**ATP-dependent RNA helicase A (DHX9), Sus scrofa**

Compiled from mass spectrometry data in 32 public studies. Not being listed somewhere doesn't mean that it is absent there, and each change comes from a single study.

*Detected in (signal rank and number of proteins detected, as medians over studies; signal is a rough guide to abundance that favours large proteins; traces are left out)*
• granulosa cells — no. 24 of 3700 (2 studies, 14 to 34)
• peripheral blood mononuclear cells — no. 52 of 2800 (1 study)
• IPEC-J2 cells (Sus scrofa with Salmonella enterica) — no. 76 of 2100 (1 study)
• anterior pituitary cells — no. 170 of 6400 (1 study)
• IPEC-J2 cells — no. 100 of 2000 (1 study)
• pancreatic ductal organoids — no. 210 of 8300 (1 study)
• airway leukocytes — no. 120 of 2400 (1 study)
• small intestine submucosa — no. 92 of 1300 (1 study)
• ileum — no. 150 of 3300 (1 study)
• lung lower lobe — no. 160 of 3200 (1 study)
• lung upper lobe — no. 160 of 2900 (1 study)
• endometrium — no. 230 of 5100 (1 study)
• lung — no. 210 of 4200 (2 studies, 160 to 260)
• proximal colon — no. 200 of 3500 (1 study)
• jejunum — no. 210 of 3500 (1 study)
• kidney — no. 260 of 3300 (1 study)
• cecum — no. 280 of 3500 (1 study)
• stomach fundus — no. 230 of 2400 (1 study)
• pancreas — no. 410 of 6500 (2 studies, 370 to 440)
• distal colon — no. 290 of 3200 (1 study)
• stomach pylorus — no. 290 of 3000 (1 study)
• lung — no. 290 of 2800 (2 studies, 130 to 450)
• duodenum — no. 340 of 3500 (1 study)
• vocal fold — no. 240 of 1600 (1 study)
• glomerulus — no. 260 of 1400 (1 study)
• jejunum (Sus scrofa domesticus with Porcine epidemic diarrhea virus) — no. 250 of 1300 (1 study)
• jejunum — no. 280 of 1300 (1 study)
• bladder urothelium — no. 180 of 490 (1 study)
• liver — no. 520 of 3700 (2 studies, 440 to 590)
• caudate nucleus — no. 610 of 5100 (1 study)
• breast — no. 400 of 2200 (1 study)
• left atrium — no. 630 of 5200 (1 study)
• longissimus dorsi muscle — no. 680 of 5100 (1 study)
• artery — no. 500 of 2100 (1 study)
• right atrium — no. 800 of 5200 (1 study)
• cerebral cortex — no. 840 of 4600 (1 study)
• right ventricle — no. 930 of 5000 (1 study)
• left ventricle — no. 950 of 5000 (1 study)
• heart left ventricle — no. 820 of 2400 (2 studies, 680 to 960)
• heart — no. 660 of 1400 (1 study)
• skeletal muscle — no. 1100 of 3000 (1 study)
• heart — no. 1100 of 2400 (1 study)

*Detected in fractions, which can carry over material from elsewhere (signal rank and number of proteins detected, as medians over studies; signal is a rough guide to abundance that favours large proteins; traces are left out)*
• liver, microsomes — no. 210 of 1600 (1 study)
• artery, decellularized extracellular matrix — no. 280 of 2400 (1 study)
• breast, decellularized extracellular matrix — no. 240 of 1300 (1 study)

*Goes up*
• skeletal muscle (tibialis cranialis) of 3.5-month-old pigs | Duchenne muscular dystrophy model (DMD exon 52 deletion) vs wild type | 1.6x (n=3)

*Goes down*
• longissimus dorsi muscle of large-body Lijiang pigs | 6 months vs 0 months old, large-body Lijiang pigs | 2.7x (n=3)
• longissimus dorsi muscle of small-body Lijiang pigs | 6 months vs 0 months old, small-body Lijiang pigs | 2x (n=3)